# Macaca fascicularis PRKACA – cAMP-dependent protein kinase [A0A2K5UC31]

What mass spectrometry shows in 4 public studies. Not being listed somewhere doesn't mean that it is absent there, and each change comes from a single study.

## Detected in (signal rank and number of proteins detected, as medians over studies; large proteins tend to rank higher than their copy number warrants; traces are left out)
- sperm  no. 130 of 1500 (1 study)
- liver  no. 1000 of 4300 (1 study)
- cerebral cortex  no. 1300 of 5300 (1 study)
- spinal cord  no. 1500 of 5200 (1 study)

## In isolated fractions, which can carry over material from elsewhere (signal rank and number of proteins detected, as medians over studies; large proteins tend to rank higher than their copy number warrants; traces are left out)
- cerebral cortex, synaptosomes  no. 1500 of 7900 (1 study)